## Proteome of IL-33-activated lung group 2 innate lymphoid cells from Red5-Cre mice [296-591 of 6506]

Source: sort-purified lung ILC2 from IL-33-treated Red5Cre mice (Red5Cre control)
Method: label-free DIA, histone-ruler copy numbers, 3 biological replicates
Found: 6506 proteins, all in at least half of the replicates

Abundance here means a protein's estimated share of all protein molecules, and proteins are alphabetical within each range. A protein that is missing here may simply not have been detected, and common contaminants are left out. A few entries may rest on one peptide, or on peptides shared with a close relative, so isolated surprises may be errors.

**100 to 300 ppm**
Long-chain specific acyl-CoA dehydrogenase, mitochondrial (Acadl)
Aconitate hydratase, mitochondrial (Aco2)
AHNAK nucleoprotein (desmoyokin) (Ahnak)
Aldo-keto reductase family 1 member B1 (Akr1b1)
THO complex subunit 4 (Alyref)
Annexin A11 (Anxa11)
ATP synthase F(0) complex subunit k, mitochondrial (Atp5mk)
Complement component 1 Q subcomponent-binding protein, mitochondrial (C1qbp)
Calcyclin-binding protein (Cacybp)
Calmodulin-1 (Calm1/Calm2/Calm3)
Calnexin (Canx)
Macrophage-capping protein (Capg)
T-complex protein 1 subunit epsilon (Cct5)
T-complex protein 1 subunit zeta (Cct6a)
T-complex protein 1 subunit eta (Cct7)
Chitinase-like protein 4 (Chil4)
Clathrin heavy chain 1 (Cltc)
Calponin-2 (Cnn2)
Cytochrome c oxidase subunit 6C (Cox6c)
CYFIP-related Rac1 interactor B (Cyrib)
Aspartate--tRNA ligase, cytoplasmic (Dars1)
Acyl-CoA-binding protein (Dbi)
Protein DEK (Dek)
Deoxyuridine 5'-triphosphate nucleotidohydrolase (Dut)
ELAV-like protein 1 (Elavl1)
Fermitin family homolog 3 (Fermt3)
Peptidyl-prolyl cis-trans isomerase FKBP1A (Fkbp1a)
Filamin-A (Flna)
Ganglioside GM2 activator (Gm2a)
Glia maturation factor gamma (Gmfg)
Guanine nucleotide-binding protein G(I)/G(S)/G(T) subunit beta-2 (Gnb2)
Histone H2B type 3-B (H2bc26/H2bu2)
Histone H3.1 (H3c1)
Histone H3.2 (H3c2)
Trifunctional enzyme subunit alpha, mitochondrial (Hadha)
Adenosine 5'-monophosphoramidase HINT1 (Hint1)
Heterogeneous nuclear ribonucleoprotein A0 (Hnrnpa0)
Heterogeneous nuclear ribonucleoprotein D-like (Hnrnpdl)
Heterogeneous nuclear ribonucleoprotein H2 (Hnrnph2)
Heat shock 70 kDa protein 4 (Hspa4)
Stress-70 protein, mitochondrial (Hspa9)
Isocitrate dehydrogenase [NAD] subunit alpha, mitochondrial (Idh3a)
Inositol monophosphatase 1 (Impa1)
Far upstream element-binding protein 2 (Khsrp)
Importin subunit beta-1 (Kpnb1)
Galectin-3 (Lgals3)
Prelamin-A/C (Lmna)
Leukotriene A-4 hydrolase (Lta4h)
DNA replication licensing factor MCM3 (Mcm3)
DNA replication licensing factor MCM5 (Mcm5)
DNA replication licensing factor MCM7 (Mcm7)
Cytochrome c oxidase subunit 2 (Mtco2)
Non-POU domain-containing octamer-binding protein (Nono)
Proliferation-associated protein 2G4 (Pa2g4)
Protein disulfide-isomerase A6 (Pdia6)
Serine/threonine-protein phosphatase 2A 65 kDa regulatory subunit A alpha isoform (Ppp2r1a)
Thioredoxin-dependent peroxide reductase, mitochondrial (Prdx3)
Peroxiredoxin-5, mitochondrial (Prdx5)
Protein arginine N-methyltransferase 1 (Prmt1)
Pre-mRNA-processing factor 19 (Prpf19)
Phosphoserine aminotransferase (Psat1)
Proteasome subunit alpha type-2 (Psma2)
Proteasome subunit alpha type-3 (Psma3)
Proteasome subunit alpha type-4 (Psma4)
Proteasome subunit alpha type-6 (Psma6)
Proteasome subunit beta type-2 (Psmb2)
Proteasome subunit beta type-3 (Psmb3)
Proteasome subunit beta type-8 (Psmb8)
Pyrin and HIN domain-containing protein 1 (Pyhin1)
Ras-related protein Rab-2A (Rab2a)
Ran-specific GTPase-activating protein (Ranbp1)
Histone-binding protein RBBP4 (Rbbp4)
RNA-binding protein 3 (Rbm3)
E3 ubiquitin-protein ligase RNF181 (Rnf181)
Ribonuclease inhibitor (Rnh1)
Large ribosomal subunit protein uL16 (Rpl10)
Large ribosomal subunit protein eL21 (Rpl21)
Large ribosomal subunit protein uL24 (Rpl26)
Large ribosomal subunit protein uL3 (Rpl3)
Large ribosomal subunit protein uL29 (Rpl35)
Large ribosomal subunit protein uL18 (Rpl5)
Large ribosomal subunit protein uL2 (Rpl8)
SAP domain-containing ribonucleoprotein (Sarnp)
Succinate dehydrogenase [ubiquinone] flavoprotein subunit, mitochondrial (Sdha)
Signal peptidase complex catalytic subunit SEC11A (Sec11a)
Septin-1 (Septin1)
Septin-9 (Septin9)
Splicing factor, proline- and glutamine-rich (Sfpq)
U2 small nuclear ribonucleoprotein A' (Snrpa1)
Sorcin (Sri)
Lupus La protein homolog (Ssb)
Stress-induced-phosphoprotein 1 (Stip1)
Small ubiquitin-related modifier 2 (Sumo2)
Talin-1 (Tln1)
Tropomyosin alpha-4 chain (Tpm4)
Splicing factor U2AF 65 kDa subunit (U2af2)
Ubiquitin-conjugating enzyme E2 D3 (Ube2d3/Ube2d2)
Ubiquitin-conjugating enzyme E2 variant 1 (Ube2v1)
Cytochrome b-c1 complex subunit 9 (Uqcr10)
Cytochrome b-c1 complex subunit 1, mitochondrial (Uqcrc1)
Non-selective voltage-gated ion channel VDAC3 (Vdac3)
14-3-3 protein eta (Ywhah)

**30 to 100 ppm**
3-ketoacyl-CoA thiolase, mitochondrial (Acaa2)
Short-chain specific acyl-CoA dehydrogenase, mitochondrial (Acads)
Activator of 90 kDa heat shock protein ATPase homolog 1 (Ahsa1)
Annexin A1 (Anxa1)
Apoptosis inhibitor 5 (Api5)
ADP-ribosylation factor 6 (Arf6)
PRA1 family protein 3 (Arl6ip5)
Argininosuccinate synthase (Ass1)
ATP synthase F(1) complex subunit gamma, mitochondrial (Atp5f1c)
ATP synthase peripheral stalk subunit b, mitochondrial (Atp5pb)
Beta-2-microglobulin (B2m)
Transcription factor BTF3 (Btf3)
Calpain-2 catalytic subunit (Capn2)
Calpain small subunit 1 (Capns1)
Carbonyl reductase [NADPH] 1 (Cbr1)
CD48 antigen (Cd48)
Hsp90 co-chaperone Cdc37 (Cdc37)
CDGSH iron-sulfur domain-containing protein 1 (Cisd1)
CDGSH iron-sulfur domain-containing protein 2 (Cisd2)
Cytosolic non-specific dipeptidase (Cndp2)
Cytochrome c oxidase subunit 5B, mitochondrial (Cox5b)
Tyrosine-protein kinase CSK (Csk)
Cysteine and glycine-rich protein 1 (Csrp1)
Cathepsin D (Ctsd)
Cytochrome b5 (Cyb5a)
Cytochrome c1, heme protein, mitochondrial (Cyc1)
m7GpppX diphosphatase (Dcps)
Dolichyl-diphosphooligosaccharide--protein glycosyltransferase 48 kDa subunit (Ddost)
D-dopachrome decarboxylase (Ddt)
Nucleolar RNA helicase 2 (Ddx21)
Spliceosome RNA helicase Ddx39b (Ddx39b)
ATP-dependent RNA helicase DDX3X (Ddx3x)
Dihydrofolate reductase (Dhfr)
ATP-dependent RNA helicase DHX15 (Dhx15)
ATP-dependent RNA helicase A (Dhx9)
DnaJ homolog subfamily C member 9 (Dnajc9)
EF-hand domain-containing protein D2 (Efhd2)
116 kDa U5 small nuclear ribonucleoprotein component (Eftud2)
Eukaryotic translation initiation factor 2 subunit 1 (Eif2s1)
Eukaryotic translation initiation factor 2 subunit 2 (Eif2s2)
Eukaryotic translation initiation factor 2 subunit 3, Y-linked (Eif2s3y)
Eukaryotic translation initiation factor 3 subunit B (Eif3b)
Eukaryotic translation initiation factor 3 subunit F (Eif3f)
Eukaryotic translation initiation factor 3 subunit I (Eif3i)
Eukaryotic initiation factor 4A-III (Eif4a3)
Eukaryotic translation initiation factor 4H (Eif4h)
Eukaryotic translation initiation factor 6 (Eif6)
Elongin-B (Elob)
Endoplasmic reticulum aminopeptidase 1 (Erap1)
ERO1-like protein alpha (Ero1a)
Endoplasmic reticulum resident protein 29 (Erp29)
S-formylglutathione hydrolase (Esd)
Eukaryotic peptide chain release factor subunit 1 (Etf1)
Fumarate hydratase, mitochondrial (Fh)
Peptidyl-prolyl cis-trans isomerase FKBP2 (Fkbp2)
Peptidyl-prolyl cis-trans isomerase FKBP3 (Fkbp3)
Peptidyl-prolyl cis-trans isomerase FKBP5 (Fkbp5)
RNA-binding protein FUS (Fus)
Ras GTPase-activating protein-binding protein 1 (G3bp1)
Neutral alpha-glucosidase AB (Ganab)
GTPase IMAP family member 4 (Gimap4)
Lactoylglutathione lyase (Glo1)
Glutathione peroxidase 1 (Gpx1)
Histone H1.0 (H1-0)
H-2 class II histocompatibility antigen, A beta chain (H2-Ab1)
Trifunctional enzyme subunit beta, mitochondrial (Hadhb)
Hematopoietic lineage cell-specific protein (Hcls1)
Hepatoma-derived growth factor (Hdgf)
Hexokinase-1 (Hk1)
High mobility group protein B3 (Hmgb3)
Heterogeneous nuclear ribonucleoprotein R (Hnrnpr)
Heterogeneous nuclear ribonucleoprotein U-like protein 2 (Hnrnpul2)
Heterochromatin protein 1-binding protein 3 (Hp1bp3)
3-hydroxyacyl-CoA dehydrogenase type-2 (Hsd17b10)
Integrin beta-2 (Itgb2)
LIM and SH3 domain protein 1 (Lasp1)
Delta(14)-sterol reductase LBR (Lbr)
Leucine-rich repeat-containing protein 59 (Lrrc59)
U6 snRNA-associated Sm-like protein LSm2 (Lsm2)
U6 snRNA-associated Sm-like protein LSm8 (Lsm8)
Protein mago nashi homolog (Magoh)
Mesencephalic astrocyte-derived neurotrophic factor (Manf)
Microtubule-associated protein RP/EB family member 1 (Mapre1)
Serine/threonine-protein kinase MARK2 (Mark2)
DNA replication licensing factor MCM2 (Mcm2)
DNA replication licensing factor MCM4 (Mcm4)
DNA replication licensing factor MCM6 (Mcm6)
S-methyl-5'-thioadenosine phosphorylase (Mtap)
Monofunctional C1-tetrahydrofolate synthase, mitochondrial (Mthfd1l)
Myosin, light chain 12A, regulatory, non-sarcomeric (Myl12a)
Unconventional myosin-Ig (Myo1g)
Nucleosome assembly protein 1-like 1 (Nap1l1)
Nucleosome assembly protein 1-like 4 (Nap1l4)
NADH dehydrogenase [ubiquinone] 1 alpha subcomplex subunit 8 (Ndufa8)
Ubiquitin-like protein NEDD8 (Nedd8)
Na(+)/H(+) exchange regulatory cofactor NHE-RF1 (Nherf1)
Protein Niban 1 (Niban1)
Nucleolar protein 56 (Nop56)
Nucleolar protein 58 (Nop58)
NPC intracellular cholesterol transporter 2 (Npc2)
Nucleoplasmin-3 (Npm3)
Cleavage and polyadenylation specificity factor subunit 5 (Nudt21)
Osteoclast-stimulating factor 1 (Ostf1)
Polyadenylate-binding protein 1 (Pabpc1)
Polyadenylate-binding protein 2 (Pabpn1)
Bifunctional phosphoribosylaminoimidazole carboxylase/phosphoribosylaminoimidazole succinocarboxamide synthetase (Paics)
Serine/threonine-protein kinase PAK 2 (Pak2)
Programmed cell death protein 4 (Pdcd4)
Programmed cell death 6-interacting protein (Pdcd6ip)
Pyruvate dehydrogenase E1 component subunit alpha, somatic form, mitochondrial (Pdha1)
Pyruvate dehydrogenase E1 component subunit beta, mitochondrial (Pdhb)
Protein disulfide-isomerase A4 (Pdia4)
PDZ and LIM domain protein 1 (Pdlim1)
6-phosphogluconate dehydrogenase, decarboxylating (Pgd)
6-phosphogluconolactonase (Pgls)
D-3-phosphoglycerate dehydrogenase (Phgdh)
Plectin (Plec)
Purine nucleoside phosphorylase (Pnp)
Peptidyl-prolyl cis-trans isomerase D (Ppid)
Serine/threonine-protein phosphatase 2A catalytic subunit beta isoform (Ppp2cb)
Proteasome subunit beta type-4 (Psmb4)
26S proteasome regulatory subunit 7 (Psmc2)
26S proteasome regulatory subunit 6A (Psmc3)
26S proteasome regulatory subunit 6B (Psmc4)
26S proteasome regulatory subunit 8 (Psmc5)
26S proteasome regulatory subunit 10B (Psmc6)
26S proteasome non-ATPase regulatory subunit 11 (Psmd11)
Proteasome activator complex subunit 3 (Psme3)
Receptor-type tyrosine-protein phosphatase C (Ptprc)
Ras-related protein Rab-1A (Rab1a)
Ras-related protein Rab-5A (Rab5a)
RNA-binding protein Raly (Raly)
RNA-binding protein 8A (Rbm8a)
RNA binding motif protein, X-linked-like-1 (Rbmxl1)
Regulator of chromosome condensation (Rcc1)
Rho-related GTP-binding protein RhoG (Rhog)
Large ribosomal subunit protein eL15 (Rpl15)
Large ribosomal subunit protein eL28 (Rpl28)
Large ribosomal subunit protein eL32 (Rpl32)
Large ribosomal subunit protein eL34 (Rpl34)
Large ribosomal subunit protein eL36 (Rpl36)
Large ribosomal subunit protein eL43 (Rpl37a)
Dolichyl-diphosphooligosaccharide--protein glycosyltransferase subunit 1 (Rpn1)
Dolichyl-diphosphooligosaccharide--protein glycosyltransferase subunit 2 (Rpn2)
Small ribosomal subunit protein eS27 (Rps27)
RuvB-like 1 (Ruvbl1)
RuvB-like 2 (Ruvbl2)
SUMO-activating enzyme subunit 1 (Sae1)
Small COPII coat GTPase SAR1B (Sar1b)
Serine--tRNA ligase, cytoplasmic (Sars1)
Succinate dehydrogenase [ubiquinone] iron-sulfur subunit, mitochondrial (Sdhb)
Selenoprotein H (Selenoh)
Septin-11 (Septin11)
Septin-7 (Septin7)
Leukocyte elastase inhibitor A (Serpinb1a)
Serpin B6 (Serpinb6)
Splicing factor 3B subunit 3 (Sf3b3)
S-phase kinase-associated protein 1 (Skp1)
Mitochondrial 2-oxoglutarate/malate carrier protein (Slc25a11)
Electrogenic aspartate/glutamate antiporter SLC25A12, mitochondrial (Slc25a12)
Staphylococcal nuclease domain-containing protein 1 (Snd1)
U1 small nuclear ribonucleoprotein A (Snrpa)
Small nuclear ribonucleoprotein F (Snrpf)
Signal peptidase complex subunit 2 (Spcs2)
Signal peptidase complex subunit 3 (Spcs3)
Spermidine synthase (Srm)
Serine/arginine-rich splicing factor 2 (Srsf2)
Serine/arginine-rich splicing factor 6 (Srsf6)
Serine/arginine-rich splicing factor 7 (Srsf7)
Translocon-associated protein subunit delta (Ssr4)
Hsc70-interacting protein (St13)
Stimulator of interferon genes protein (Sting1)
Surfeit locus protein 4 (Surf4)
Heterogeneous nuclear ribonucleoprotein Q (Syncrip)
Tapasin (Tapbp)
Transmembrane emp24 domain-containing protein 10 (Tmed10)
Transmembrane emp24 domain-containing protein 9 (Tmed9)
Transmembrane protein 14C (Tmem14c)
Thymosin beta-10 (Tmsb10)
Transformer-2 protein homolog beta (Tra2b)
Transcription intermediary factor 1-beta (Trim28)
Translin (Tsn)
Tubulin alpha-1C chain (Tuba1c)
Elongation factor Tu, mitochondrial (Tufm)
Twinfilin-2 (Twf2)
Thioredoxin domain-containing protein 17 (Txndc17)
Thioredoxin-like protein 1 (Txnl1)
Ubiquitin-conjugating enzyme E2 K (Ube2k)
Cytochrome b-c1 complex subunit 7 (Uqcrb)
Cytochrome b-c1 complex subunit 2, mitochondrial (Uqcrc2)
Valine--tRNA ligase (Vars1)
Serine/threonine-protein kinase VRK1 (Vrk1)
WAS/WASL-interacting protein family member 1 (Wipf1)
Y-box-binding protein 1 (Ybx1)